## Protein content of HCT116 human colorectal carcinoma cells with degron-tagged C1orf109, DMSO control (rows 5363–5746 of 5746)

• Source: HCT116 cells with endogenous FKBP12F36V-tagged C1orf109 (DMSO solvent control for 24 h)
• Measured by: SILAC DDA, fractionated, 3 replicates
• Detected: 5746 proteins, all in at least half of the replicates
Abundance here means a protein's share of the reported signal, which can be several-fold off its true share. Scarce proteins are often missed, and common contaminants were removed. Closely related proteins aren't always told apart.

| rank | gene | description | share (ppm) |
| --- | --- | --- | --- |
| 5363 | PCIF1 | mRNA (2'-O-methyladenosine-N(6)-)-methyltransferase | 1.5 |
| 5364 | TOR1A | Torsin-1A | 1.5 |
| 5365 | LIG4 | DNA ligase 4 | 1.5 |
| 5366 | NDUFA11 | NADH dehydrogenase [ubiquinone] 1 alpha subcomplex subunit 11 | 1.5 |
| 5367 | NFRKB | Nuclear factor related to kappa-B-binding protein | 1.5 |
| 5368 | PPP3CB | Serine/threonine-protein phosphatase 2B catalytic subunit beta isoform | 1.5 |
| 5369 | CCDC85C | Coiled-coil domain-containing protein 85C | 1.5 |
| 5370 | CYP20A1 | Cytochrome P450 20A1 | 1.5 |
| 5371 | UQCC6 | Ubiquinol-cytochrome c reductase complex assembly factor 6 | 1.5 |
| 5372 | KATNA1 | Katanin p60 ATPase-containing subunit A1 | 1.5 |
| 5373 | NAV1 | Neuron navigator 1 | 1.5 |
| 5374 | ADAT3 | Probable inactive tRNA-specific adenosine deaminase-like protein 3 | 1.5 |
| 5375 | TOP3A | DNA topoisomerase 3-alpha | 1.5 |
| 5376 | USF2 | Upstream stimulatory factor 2 | 1.5 |
| 5377 | ARL2BP | ADP-ribosylation factor-like protein 2-binding protein | 1.5 |
| 5378 | ERICH1 | Glutamate-rich protein 1 | 1.5 |
| 5379 | MYD88 | Myeloid differentiation primary response protein MyD88 | 1.5 |
| 5380 | IRF6 | Interferon regulatory factor 6 | 1.4 |
| 5381 | CHTF8 | Chromosome transmission fidelity protein 8 homolog | 1.4 |
| 5382 | SDHAF2 | Succinate dehydrogenase assembly factor 2, mitochondrial | 1.4 |
| 5383 | DYRK1A | Dual specificity tyrosine-phosphorylation-regulated kinase 1A | 1.4 |
| 5384 | SNX16 | Sorting nexin-16 | 1.4 |
| 5385 | TMEM179B | Transmembrane protein 179B | 1.4 |
| 5386 | USP46 | Ubiquitin carboxyl-terminal hydrolase 46 | 1.4 |
| 5387 | SH3RF1 | E3 ubiquitin-protein ligase SH3RF1 | 1.4 |
| 5388 | EEF1AKMT2 | EEF1A lysine methyltransferase 2 | 1.4 |
| 5389 | PANK2 | Pantothenate kinase 2 | 1.4 |
| 5390 | OGFOD3 | 2-oxoglutarate and iron-dependent oxygenase domain-containing protein 3 | 1.4 |
| 5391 | STK4 | Serine/threonine-protein kinase 4 | 1.4 |
| 5392 | FAM83B | Protein FAM83B | 1.4 |
| 5393 | RIOX1 | Ribosomal oxygenase 1 | 1.4 |
| 5394 | ZNF771 | Zinc finger protein 771 | 1.4 |
| 5395 | PGGHG | Protein-glucosylgalactosylhydroxylysine glucosidase | 1.4 |
| 5396 | TNS4 | Tensin-4 | 1.4 |
| 5397 | WLS | Protein wntless homolog | 1.4 |
| 5398 | PRKCA | Protein kinase C alpha type | 1.4 |
| 5399 | TRIM5 | Tripartite motif-containing protein 5 | 1.4 |
| 5400 | GSTCD | Glutathione S-transferase C-terminal domain-containing protein | 1.4 |
| 5401 | IPO13 | Importin-13 | 1.4 |
| 5402 | PHKB | Phosphorylase b kinase regulatory subunit beta | 1.4 |
| 5403 | TSPAN14 | Tetraspanin-14 | 1.4 |
| 5404 | CRADD | Death domain-containing protein CRADD | 1.4 |
| 5405 | GFPT2 | Glutamine--fructose-6-phosphate aminotransferase [isomerizing] 2 | 1.4 |
| 5406 | VPS37A | Vacuolar protein sorting-associated protein 37A | 1.4 |
| 5407 | LMO7 | LIM domain only protein 7 | 1.4 |
| 5408 | NFATC1 | Nuclear factor of activated T-cells, cytoplasmic 1 | 1.4 |
| 5409 | CSNK1E | Casein kinase I isoform epsilon | 1.4 |
| 5410 | APOL2 | Apolipoprotein L2 | 1.4 |
| 5411 | FAM120B | Constitutive coactivator of peroxisome proliferator-activated receptor gamma | 1.4 |
| 5412 | ANAPC16 | Anaphase-promoting complex subunit 16 | 1.4 |
| 5413 | PCLAF | PCNA-associated factor | 1.4 |
| 5414 | PDCD2 | Programmed cell death protein 2 | 1.4 |
| 5415 | TADA1 | Transcriptional adapter 1 | 1.4 |
| 5416 | ZNF592 | Zinc finger protein 592 | 1.4 |
| 5417 | KNTC1 | Kinetochore-associated protein 1 | 1.4 |
| 5418 | UBL7 | Ubiquitin-like protein 7 | 1.4 |
| 5419 | SNX17 | Sorting nexin-17 | 1.4 |
| 5420 | CYTH2/CYTH3/CYTH1 | Cytohesin-2 | 1.4 |
| 5421 | RIOK2 | Serine/threonine-protein kinase RIO2 | 1.3 |
| 5422 | RAB29 | Ras-related protein Rab-7L1 | 1.3 |
| 5423 | CDCA2 | Cell division cycle-associated protein 2 | 1.3 |
| 5424 | MET | Hepatocyte growth factor receptor | 1.3 |
| 5425 | STK32C | Serine/threonine-protein kinase 32C | 1.3 |
| 5426 | CCDC40 | Coiled-coil domain-containing protein 40 | 1.3 |
| 5427 | RAI1 | Retinoic acid-induced protein 1 | 1.3 |
| 5428 | ENGASE | Cytosolic endo-beta-N-acetylglucosaminidase | 1.3 |
| 5429 | TCF12 | Transcription factor 12 | 1.3 |
| 5430 | MZT1 | Mitotic-spindle organizing protein 1 | 1.3 |
| 5431 | FAM83F | Protein FAM83F | 1.3 |
| 5432 | USP28 | Ubiquitin carboxyl-terminal hydrolase 28 | 1.3 |
| 5433 | POLL | DNA polymerase lambda | 1.3 |
| 5434 | KDF1 | Keratinocyte differentiation factor 1 | 1.3 |
| 5435 | SIRT2 | NAD-dependent protein deacetylase sirtuin-2 | 1.3 |
| 5436 | INSR | Insulin receptor | 1.3 |
| 5437 | VPS35L | VPS35 endosomal protein-sorting factor-like | 1.3 |
| 5438 | CXorf38 | Uncharacterized protein CXorf38 | 1.3 |
| 5439 | MTMR6 | Phosphatidylinositol-3,5-bisphosphate 3-phosphatase MTMR6 | 1.3 |
| 5440 | TBC1D1 | TBC1 domain family member 1 | 1.3 |
| 5441 | CTBS | Di-N-acetylchitobiase | 1.3 |
| 5442 | GPAA1 | GPI-anchor transamidase component GPAA1 | 1.3 |
| 5443 | ZYG11B | Protein zyg-11 homolog B | 1.3 |
| 5444 | CUL7 | Cullin-7 | 1.3 |
| 5445 | KEAP1 | Kelch-like ECH-associated protein 1 | 1.3 |
| 5446 | ADNP2 | Activity-dependent neuroprotector homeobox protein 2 | 1.3 |
| 5447 | RYBP | RING1 and YY1-binding protein | 1.3 |
| 5448 | MINDY3 | Ubiquitin carboxyl-terminal hydrolase MINDY-3 | 1.3 |
| 5449 | SDHAF3 | Succinate dehydrogenase assembly factor 3, mitochondrial | 1.3 |
| 5450 | NDC80 | Kinetochore protein NDC80 homolog | 1.3 |
| 5451 | RMC1 | Regulator of MON1-CCZ1 complex | 1.3 |
| 5452 | CASZ1 | Zinc finger protein castor homolog 1 | 1.3 |
| 5453 | RNPC3 | RNA-binding region-containing protein 3 | 1.3 |
| 5454 | TRIM3 | Tripartite motif-containing protein 3 | 1.3 |
| 5455 | AACS | Acetoacetyl-CoA synthetase | 1.3 |
| 5456 | COA1 | Cytochrome c oxidase assembly factor 1 homolog | 1.3 |
| 5457 | GGCX | Vitamin K-dependent gamma-carboxylase | 1.3 |
| 5458 | PRXL2A | Peroxiredoxin-like 2A | 1.3 |
| 5459 | ALG9 | Alpha-1,2-mannosyltransferase ALG9 | 1.3 |
| 5460 | TMEM51 | Transmembrane protein 51 | 1.3 |
| 5461 | TARBP2 | RISC-loading complex subunit TARBP2 | 1.3 |
| 5462 | CLN6 | Ceroid-lipofuscinosis neuronal protein 6 | 1.3 |
| 5463 | TBC1D22A | TBC1 domain family member 22A | 1.3 |
| 5464 | RGP1 | RAB6A-GEF complex partner protein 2 | 1.3 |
| 5465 | NOS1AP | Carboxyl-terminal PDZ ligand of neuronal nitric oxide synthase protein | 1.2 |
| 5466 | SHKBP1 | SH3KBP1-binding protein 1 | 1.2 |
| 5467 | OMA1 | Metalloendopeptidase OMA1, mitochondrial | 1.2 |
| 5468 | MCC | Colorectal mutant cancer protein | 1.2 |
| 5469 | SYNJ2 | Synaptojanin-2 | 1.2 |
| 5470 | CPEB4/CPEB2 | Cytoplasmic polyadenylation element-binding protein 4 | 1.2 |
| 5471 | KIRREL1 | Kin of IRRE-like protein 1 | 1.2 |
| 5472 | C6orf89 | Bombesin receptor-activated protein C6orf89 | 1.2 |
| 5473 | ELP6 | Elongator complex protein 6 | 1.2 |
| 5474 | TNK1 | Non-receptor tyrosine-protein kinase TNK1 | 1.2 |
| 5475 | CHD1 | Chromodomain-helicase-DNA-binding protein 1 | 1.2 |
| 5476 | PPTC7 | Protein phosphatase PTC7 homolog | 1.2 |
| 5477 | SH2D3A | SH2 domain-containing protein 3A | 1.2 |
| 5478 | RAD17 | Cell cycle checkpoint protein RAD17 | 1.2 |
| 5479 | LIN9 | Protein lin-9 homolog | 1.2 |
| 5480 | SLC25A46 | Mitochondrial outer membrane protein SLC25A46 | 1.2 |
| 5481 | HSPG2 | Basement membrane-specific heparan sulfate proteoglycan core protein | 1.2 |
| 5482 | ZNF195 | Zinc finger protein 195 | 1.2 |
| 5483 | SINHCAF | SIN3-HDAC complex-associated factor | 1.2 |
| 5484 | ATRN | Attractin | 1.2 |
| 5485 | MED7 | Mediator of RNA polymerase II transcription subunit 7 | 1.2 |
| 5486 | GPS2 | G protein pathway suppressor 2 | 1.2 |
| 5487 | EXT2 | Exostosin-2 | 1.2 |
| 5488 | TRAPPC12 | Trafficking protein particle complex subunit 12 | 1.2 |
| 5489 | TSEN54 | tRNA-splicing endonuclease subunit Sen54 | 1.2 |
| 5490 | TGS1 | Trimethylguanosine synthase | 1.2 |
| 5491 | NCBP2AS2 | Protein NCBP2AS2 | 1.2 |
| 5492 | RPAP1 | RNA polymerase II-associated protein 1 | 1.2 |
| 5493 | ANKIB1 | Ankyrin repeat and IBR domain-containing protein 1 | 1.2 |
| 5494 | SAPCD2 | Suppressor APC domain-containing protein 2 | 1.2 |
| 5495 | HLA-E | HLA class I histocompatibility antigen, alpha chain E | 1.2 |
| 5496 | CLK4 | Dual specificity protein kinase CLK4 | 1.2 |
| 5497 | ZBTB20 | Zinc finger and BTB domain-containing protein 20 | 1.2 |
| 5498 | NADSYN1 | Glutamine-dependent NAD(+) synthetase | 1.2 |
| 5499 | MSRB2 | Methionine-R-sulfoxide reductase B2, mitochondrial | 1.2 |
| 5500 | RDH10 | Retinol dehydrogenase 10 | 1.1 |
| 5501 | PLOD2 | Procollagen-lysine,2-oxoglutarate 5-dioxygenase 2 | 1.1 |
| 5502 | SLC5A6 | Sodium-dependent multivitamin transporter | 1.1 |
| 5503 | EIF2AK3 | Eukaryotic translation initiation factor 2-alpha kinase 3 | 1.1 |
| 5504 | C18orf32 | UPF0729 protein C18orf32 | 1.1 |
| 5505 | DICER1 | Endoribonuclease Dicer | 1.1 |
| 5506 | CCNYL1 | Cyclin-Y-like protein 1 | 1.1 |
| 5507 | NPW | Neuropeptide W | 1.1 |
| 5508 | TYW1/TYW1B | S-adenosyl-L-methionine-dependent tRNA 4-demethylwyosine synthase TYW1 | 1.1 |
| 5509 | CHID1 | Chitinase domain-containing protein 1 | 1.1 |
| 5510 | MUL1 | Mitochondrial ubiquitin ligase activator of NFKB 1 | 1.1 |
| 5511 | DTX3L | E3 ubiquitin-protein ligase DTX3L | 1.1 |
| 5512 | AVEN | Cell death regulator Aven | 1.1 |
| 5513 | ZNF264 | Zinc finger protein 264 | 1.1 |
| 5514 | TRAPPC11 | Trafficking protein particle complex subunit 11 | 1.1 |
| 5515 | ARMC9 | LisH domain-containing protein ARMC9 | 1.1 |
| 5516 | RBPJ | Recombining binding protein suppressor of hairless | 1.1 |
| 5517 | RETREG2 | Reticulophagy regulator 2 | 1.1 |
| 5518 | SKA3 | Spindle and kinetochore-associated protein 3 | 1.1 |
| 5519 | KLHL7 | Kelch-like protein 7 | 1.1 |
| 5520 | VPS8 | Vacuolar protein sorting-associated protein 8 homolog | 1.1 |
| 5521 | KIAA1191 | Putative monooxygenase p33MONOX | 1.1 |
| 5522 | PARP12 | Protein mono-ADP-ribosyltransferase PARP12 | 1.1 |
| 5523 | VPS13A | Intermembrane lipid transfer protein VPS13A | 1.1 |
| 5524 | KAT2A | Histone acetyltransferase KAT2A | 1.1 |
| 5525 | RXRA | Retinoic acid receptor RXR-alpha | 1.1 |
| 5526 | TNRC6A | Trinucleotide repeat-containing gene 6A protein | 1.1 |
| 5527 | WDR20 | WD repeat-containing protein 20 | 1.1 |
| 5528 | NCOA3 | Nuclear receptor coactivator 3 | 1.1 |
| 5529 | DNAH1 | Dynein axonemal heavy chain 1 | 1.1 |
| 5530 | AGPAT4 | 1-acyl-sn-glycerol-3-phosphate acyltransferase delta | 1.1 |
| 5531 | METTL26 | Methyltransferase-like 26 | 1.1 |
| 5532 | REPIN1 | DNA-binding protein REPIN1 | 1.1 |
| 5533 | DNAAF10 | Dynein axonemal assembly factor 10 | 1.1 |
| 5534 | WDR83 | WD repeat domain-containing protein 83 | 1.1 |
| 5535 | CDC42EP1 | Cdc42 effector protein 1 | 1 |
| 5536 | AP3M2 | AP-3 complex subunit mu-2 | 1 |
| 5537 | UNC13D | Protein unc-13 homolog D | 1 |
| 5538 | TDRD7 | Tudor domain-containing protein 7 | 1 |
| 5539 | RBKS | Ribokinase | 1 |
| 5540 | DUSP4 | Dual specificity protein phosphatase 4 | 1 |
| 5541 | ITPKA | Inositol-trisphosphate 3-kinase A | 1 |
| 5542 | GRAMD2B | GRAM domain-containing protein 2B | 1 |
| 5543 | KIAA1217 | Sickle tail protein homolog | 1 |
| 5544 | GPR108 | Protein GPR108 | 1 |
| 5545 | DGAT1 | Diacylglycerol O-acyltransferase 1 | 1 |
| 5546 | ITSN1 | Intersectin-1 | 1 |
| 5547 | ASB6 | Ankyrin repeat and SOCS box protein 6 | 1 |
| 5548 | MAPKAP1 | Target of rapamycin complex 2 subunit MAPKAP1 | 1 |
| 5549 | HERC5 | E3 ISG15--protein ligase HERC5 | 1 |
| 5550 | GORASP1 | Golgi reassembly-stacking protein 1 | 1 |
| 5551 | VWA5A | von Willebrand factor A domain-containing protein 5A | 1 |
| 5552 | FBXO6 | F-box only protein 6 | 1 |
| 5553 | SECISBP2L | Selenocysteine insertion sequence-binding protein 2-like | 1 |
| 5554 | AHR | Aryl hydrocarbon receptor | 0.99 |
| 5555 | TRMT2A | tRNA (uracil-5-)-methyltransferase homolog A | 0.99 |
| 5556 | TBC1D20 | TBC1 domain family member 20 | 0.99 |
| 5557 | PRUNE1 | Exopolyphosphatase PRUNE1 | 0.98 |
| 5558 | ZFTRAF1 | Zinc finger TRAF-type-containing protein 1 | 0.98 |
| 5559 | RBPMS | RNA-binding protein with multiple splicing | 0.98 |
| 5560 | NLRX1 | NLR family member X1 | 0.97 |
| 5561 | MOCS1 | Molybdenum cofactor biosynthesis protein 1 | 0.97 |
| 5562 | TANC2 | Protein TANC2 | 0.97 |
| 5563 | FAM83D | Protein FAM83D | 0.97 |
| 5564 | BBLN | Bublin coiled-coil protein | 0.97 |
| 5565 | AMN1 | Protein AMN1 homolog | 0.96 |
| 5566 | DHX32 | Putative pre-mRNA-splicing factor ATP-dependent RNA helicase DHX32 | 0.96 |
| 5567 | INPP5F | Phosphatidylinositide phosphatase SAC2 | 0.96 |
| 5568 | USP4 | Ubiquitin carboxyl-terminal hydrolase 4 | 0.95 |
| 5569 | ANKRD46 | Ankyrin repeat domain-containing protein 46 | 0.95 |
| 5570 | XRCC3 | DNA repair protein XRCC3 | 0.95 |
| 5571 | CYP4F2/CYP4F12 | Cytochrome P450 4F2 | 0.95 |
| 5572 | SEPTIN5 | Septin-5 | 0.95 |
| 5573 | CNKSR1 | Connector enhancer of kinase suppressor of ras 1 | 0.95 |
| 5574 | ACP6 | Lysophosphatidic acid phosphatase type 6 | 0.94 |
| 5575 | NMI | N-myc-interactor | 0.94 |
| 5576 | TIPIN | TIMELESS-interacting protein | 0.94 |
| 5577 | PPIL2 | RING-type E3 ubiquitin-protein ligase PPIL2 | 0.94 |
| 5578 | TTC5 | Tetratricopeptide repeat protein 5 | 0.93 |
| 5579 | RAD51C | DNA repair protein RAD51 homolog 3 | 0.92 |
| 5580 | POLD3 | DNA polymerase delta subunit 3 | 0.92 |
| 5581 | ANKRD52 | Serine/threonine-protein phosphatase 6 regulatory ankyrin repeat subunit C | 0.92 |
| 5582 | NAA38 | N-alpha-acetyltransferase 38, NatC auxiliary subunit | 0.92 |
| 5583 | USP25 | Ubiquitin carboxyl-terminal hydrolase 25 | 0.91 |
| 5584 | AFF1 | AF4/FMR2 family member 1 | 0.91 |
| 5585 | FAM98C | Protein FAM98C | 0.91 |
| 5586 | VASN | Vasorin | 0.9 |
| 5587 | FCHSD1 | F-BAR and double SH3 domains protein 1 | 0.9 |
| 5588 | ERCC6 | DNA excision repair protein ERCC-6 | 0.9 |
| 5589 | VEZF1 | Vascular endothelial zinc finger 1 | 0.9 |
| 5590 | APPL2 | DCC-interacting protein 13-beta | 0.9 |
| 5591 | HERPUD2 | Homocysteine-responsive endoplasmic reticulum-resident ubiquitin-like domain member 2 protein | 0.9 |
| 5592 | ITM2B | Integral membrane protein 2B | 0.89 |
| 5593 | NSD2 | Histone-lysine N-methyltransferase NSD2 | 0.89 |
| 5594 | ABHD17B | Alpha/beta hydrolase domain-containing protein 17B | 0.89 |
| 5595 | PIK3R1 | Phosphatidylinositol 3-kinase regulatory subunit alpha | 0.89 |
| 5596 | SPC25 | Kinetochore protein Spc25 | 0.89 |
| 5597 | PPP1R14C | Protein phosphatase 1 regulatory subunit 14C | 0.88 |
| 5598 | ZNF706 | Zinc finger protein 706 | 0.88 |
| 5599 | RUFY3 | Protein RUFY3 | 0.87 |
| 5600 | RAB3IL1 | Guanine nucleotide exchange factor for Rab-3A | 0.87 |
| 5601 | BRD7 | Bromodomain-containing protein 7 | 0.87 |
| 5602 | TSEN15 | tRNA-splicing endonuclease subunit Sen15 | 0.87 |
| 5603 | MSX1 | Homeobox protein MSX-1 | 0.87 |
| 5604 | FKBP7 | Peptidyl-prolyl cis-trans isomerase FKBP7 | 0.86 |
| 5605 | PARP9 | Protein mono-ADP-ribosyltransferase PARP9 | 0.86 |
| 5606 | PROM1 | Prominin-1 | 0.86 |
| 5607 | APC | Adenomatous polyposis coli protein | 0.86 |
| 5608 | SURF2 | Surfeit locus protein 2 | 0.86 |
| 5609 | DOCK1 | Dedicator of cytokinesis protein 1 | 0.85 |
| 5610 | MYCBP2 | E3 ubiquitin-protein ligase MYCBP2 | 0.85 |
| 5611 | VCF1 | Protein VCF1 | 0.85 |
| 5612 | DLG5 | Disks large homolog 5 | 0.84 |
| 5613 | FAM241A | Uncharacterized protein FAM241A | 0.84 |
| 5614 | LARP1B | La-related protein 1B | 0.84 |
| 5615 | USP13 | Ubiquitin carboxyl-terminal hydrolase 13 | 0.83 |
| 5616 | SPIRE1 | Protein spire homolog 1 | 0.83 |
| 5617 | UBTD1 | Ubiquitin domain-containing protein 1 | 0.83 |
| 5618 | WIPF3 | WAS/WASL-interacting protein family member 3 | 0.83 |
| 5619 | TMLHE | Trimethyllysine dioxygenase, mitochondrial | 0.83 |
| 5620 | POLA2 | DNA polymerase alpha subunit B | 0.83 |
| 5621 | HS3ST1 | Heparan sulfate glucosamine 3-O-sulfotransferase 1 | 0.82 |
| 5622 | TRIB1 | Tribbles homolog 1 | 0.82 |
| 5623 | RPP25 | Ribonuclease P protein subunit p25 | 0.81 |
| 5624 | SORL1 | Sortilin-related receptor | 0.81 |
| 5625 | MLX | Max-like protein X | 0.81 |
| 5626 | BCR | Breakpoint cluster region protein | 0.81 |
| 5627 | RAB27A | Ras-related protein Rab-27A | 0.8 |
| 5628 | KHNYN | Protein KHNYN | 0.8 |
| 5629 | MAP3K4 | Mitogen-activated protein kinase kinase kinase 4 | 0.79 |
| 5630 | PHKA2 | Phosphorylase b kinase regulatory subunit alpha, liver isoform | 0.79 |
| 5631 | PEX1 | Peroxisomal ATPase PEX1 | 0.79 |
| 5632 | TIMM10B | Mitochondrial import inner membrane translocase subunit Tim10 B | 0.78 |
| 5633 | NAT14 | Probable N-acetyltransferase 14 | 0.77 |
| 5634 | BRPF1 | Peregrin | 0.77 |
| 5635 | TRAPPC8 | Trafficking protein particle complex subunit 8 | 0.76 |
| 5636 | DDX60 | Probable ATP-dependent RNA helicase DDX60 | 0.76 |
| 5637 | AMBRA1 | Activating molecule in BECN1-regulated autophagy protein 1 | 0.76 |
| 5638 | MKLN1 | Muskelin | 0.76 |
| 5639 | SUPT20H | Transcription factor SPT20 homolog | 0.75 |
| 5640 | KXD1 | KxDL motif-containing protein 1 | 0.75 |
| 5641 | TYW3 | tRNA wybutosine-synthesizing protein 3 homolog | 0.75 |
| 5642 | ITPKC | Inositol-trisphosphate 3-kinase C | 0.74 |
| 5643 | IFT22 | Intraflagellar transport protein 22 homolog | 0.74 |
| 5644 | SNAPC4 | snRNA-activating protein complex subunit 4 | 0.74 |
| 5645 | FAM76B | Protein FAM76B | 0.73 |
| 5646 | RALGAPB | Ral GTPase-activating protein subunit beta | 0.72 |
| 5647 | PAAT | ATPase PAAT | 0.72 |
| 5648 | TTYH3 | Protein tweety homolog 3 | 0.71 |
| 5649 | NAA40 | N-alpha-acetyltransferase 40 | 0.71 |
| 5650 | TFAP4 | Transcription factor AP-4 | 0.71 |
| 5651 | ELK1 | ETS domain-containing protein Elk-1 | 0.71 |
| 5652 | ENTPD2 | Ectonucleoside triphosphate diphosphohydrolase 2 | 0.71 |
| 5653 | CASP2 | Caspase-2 | 0.71 |
| 5654 | DMXL2 | DmX-like protein 2 | 0.7 |
| 5655 | NEIL2 | Endonuclease 8-like 2 | 0.7 |
| 5656 | ITPR2 | Inositol 1,4,5-trisphosphate-gated calcium channel ITPR2 | 0.7 |
| 5657 | SEMA3B | Semaphorin-3B | 0.7 |
| 5658 | TRAPPC9 | Trafficking protein particle complex subunit 9 | 0.69 |
| 5659 | ESS2 | Splicing factor ESS-2 homolog | 0.69 |
| 5660 | PRDM10 | PR domain zinc finger protein 10 | 0.69 |
| 5661 | PLPP6 | Polyisoprenoid diphosphate/phosphate phosphohydrolase PLPP6 | 0.68 |
| 5662 | FBXO11 | F-box only protein 11 | 0.68 |
| 5663 | SYK | Tyrosine-protein kinase SYK | 0.67 |
| 5664 | DNAAF2 | Protein kintoun | 0.67 |
| 5665 | NUDT16 | U8 snoRNA-decapping enzyme | 0.67 |
| 5666 | ARMC5 | Armadillo repeat-containing protein 5 | 0.67 |
| 5667 | MMAA | Methylmalonic aciduria type A protein, mitochondrial | 0.67 |
| 5668 | CEACAM1/CEACAM8/CEACAM5 | Cell adhesion molecule CEACAM1 | 0.67 |
| 5669 | MGRN1 | E3 ubiquitin-protein ligase MGRN1 | 0.66 |
| 5670 | SPATA20 | Spermatogenesis-associated protein 20 | 0.65 |
| 5671 | FAM89A | Protein FAM89A | 0.63 |
| 5672 | RAB4B | Ras-related protein Rab-4B | 0.63 |
| 5673 | RNF169 | E3 ubiquitin-protein ligase RNF169 | 0.62 |
| 5674 | SNX24 | Sorting nexin-24 | 0.6 |
| 5675 | TAOK3 | Serine/threonine-protein kinase TAO3 | 0.59 |
| 5676 | CNST | Consortin | 0.59 |
| 5677 | NFIL3 | Nuclear factor interleukin-3-regulated protein | 0.58 |
| 5678 | JMJD7 | Bifunctional peptidase and (3S)-lysyl hydroxylase JMJD7 | 0.58 |
| 5679 | HYI | Putative hydroxypyruvate isomerase | 0.58 |
| 5680 | STK11 | Serine/threonine-protein kinase STK11 | 0.58 |
| 5681 | EEF1AKMT4/EEF1AKMT4-ECE2 | EEF1A lysine methyltransferase 4 | 0.58 |
| 5682 | DDX59 | Probable ATP-dependent RNA helicase DDX59 | 0.57 |
| 5683 | CNOT4 | CCR4-NOT transcription complex subunit 4 | 0.57 |
| 5684 | ZNF740 | Zinc finger protein 740 | 0.57 |
| 5685 | TRIM11 | E3 ubiquitin-protein ligase TRIM11 | 0.55 |
| 5686 | HAUS8 | HAUS augmin-like complex subunit 8 | 0.55 |
| 5687 | MRC2 | C-type mannose receptor 2 | 0.55 |
| 5688 | DCAKD | Dephospho-CoA kinase domain-containing protein | 0.55 |
| 5689 | MIB1 | E3 ubiquitin-protein ligase MIB1 | 0.54 |
| 5690 | ADARB1 | Double-stranded RNA-specific editase 1 | 0.53 |
| 5691 | SKIC3 | Superkiller complex protein 3 | 0.53 |
| 5692 | PACS1 | Phosphofurin acidic cluster sorting protein 1 | 0.53 |
| 5693 | ZNRF2 | E3 ubiquitin-protein ligase ZNRF2 | 0.53 |
| 5694 | PGS1 | CDP-diacylglycerol--glycerol-3-phosphate 3-phosphatidyltransferase, mitochondrial | 0.52 |
| 5695 | RC3H1 | Roquin-1 | 0.52 |
| 5696 | MEX3D/MEX3A/MEX3B/… | RNA-binding protein MEX3D | 0.52 |
| 5697 | AEBP2 | Zinc finger protein AEBP2 | 0.52 |
| 5698 | DGKQ | Diacylglycerol kinase theta | 0.52 |
| 5699 | PDE8A | High affinity cAMP-specific and IBMX-insensitive 3',5'-cyclic phosphodiesterase 8A | 0.51 |
| 5700 | OGDHL | 2-oxoglutarate dehydrogenase-like, mitochondrial | 0.51 |
| 5701 | ALKBH1 | Nucleic acid dioxygenase ALKBH1 | 0.5 |
| 5702 | NCOA7 | Nuclear receptor coactivator 7 | 0.49 |
| 5703 | NUDT18 | 8-oxo-dGDP phosphatase NUDT18 | 0.49 |
| 5704 | MTA3 | Metastasis-associated protein MTA3 | 0.49 |
| 5705 | PACSIN1 | Protein kinase C and casein kinase substrate in neurons protein 1 | 0.48 |
| 5706 | STARD5 | StAR-related lipid transfer protein 5 | 0.48 |
| 5707 | MED19 | Mediator of RNA polymerase II transcription subunit 19 | 0.48 |
| 5708 | CUEDC2 | CUE domain-containing protein 2 | 0.48 |
| 5709 | STN1 | CST complex subunit STN1 | 0.48 |
| 5710 | MYL9 | Myosin regulatory light polypeptide 9 | 0.48 |
| 5711 | PCMTD1 | Protein-L-isoaspartate O-methyltransferase domain-containing protein 1 | 0.47 |
| 5712 | HAUS5 | HAUS augmin-like complex subunit 5 | 0.46 |
| 5713 | ATF6 | Cyclic AMP-dependent transcription factor ATF-6 alpha | 0.46 |
| 5714 | ZCCHC3 | Zinc finger CCHC domain-containing protein 3 | 0.45 |
| 5715 | RILPL1 | RILP-like protein 1 | 0.45 |
| 5716 | GSE1 | Genetic suppressor element 1 | 0.45 |
| 5717 | RBM23 | Probable RNA-binding protein 23 | 0.45 |
| 5718 | CPNE8 | Copine-8 | 0.44 |
| 5719 | GNB1L | Guanine nucleotide-binding protein subunit beta-like protein 1 | 0.44 |
| 5720 | ANKRD11 | Ankyrin repeat domain-containing protein 11 | 0.43 |
| 5721 | PRR14 | Proline-rich protein 14 | 0.42 |
| 5722 | ULK3 | Serine/threonine-protein kinase ULK3 | 0.42 |
| 5723 | FAM111A | Serine protease FAM111A | 0.42 |
| 5724 | ICE2 | Little elongation complex subunit 2 | 0.41 |
| 5725 | ZFP36L2 | mRNA decay activator protein ZFP36L2 | 0.39 |
| 5726 | ZWILCH | Protein zwilch homolog | 0.39 |
| 5727 | AZI2 | 5-azacytidine-induced protein 2 | 0.38 |
| 5728 | DBNDD1 | Dysbindin domain-containing protein 1 | 0.38 |
| 5729 | MTMR14 | Phosphatidylinositol-3,5-bisphosphate 3-phosphatase MTMR14 | 0.37 |
| 5730 | TSR3 | 18S rRNA aminocarboxypropyltransferase | 0.35 |
| 5731 | PACC1 | Proton-activated chloride channel | 0.35 |
| 5732 | MKNK1 | MAP kinase-interacting serine/threonine-protein kinase 1 | 0.35 |
| 5733 | TCF3 | Transcription factor E2-alpha | 0.34 |
| 5734 | PANK3 | Pantothenate kinase 3 | 0.31 |
| 5735 | LENG1 | Leukocyte receptor cluster member 1 | 0.3 |
| 5736 | BCL7C | B-cell CLL/lymphoma 7 protein family member C | 0.3 |
| 5737 | AKAP10 | A-kinase anchor protein 10, mitochondrial | 0.3 |
| 5738 | VRK3 | Serine/threonine-protein kinase VRK3 | 0.28 |
| 5739 | SRR | Serine racemase | 0.27 |
| 5740 | RECQL4 | ATP-dependent DNA helicase Q4 | 0.27 |
| 5741 | DPEP1 | Dipeptidase 1 | 0.26 |
| 5742 | RAPGEF2 | Rap guanine nucleotide exchange factor 2 | 0.25 |
| 5743 | PRKAB2 | 5'-AMP-activated protein kinase subunit beta-2 | 0.22 |
| 5744 | F8A1 | 40-kDa huntingtin-associated protein | 0.22 |
| 5745 | KCNN4 | Intermediate conductance calcium-activated potassium channel protein 4 | 0.21 |
| 5746 | PIBF1 | Progesterone-induced-blocking factor 1 | 0.15 |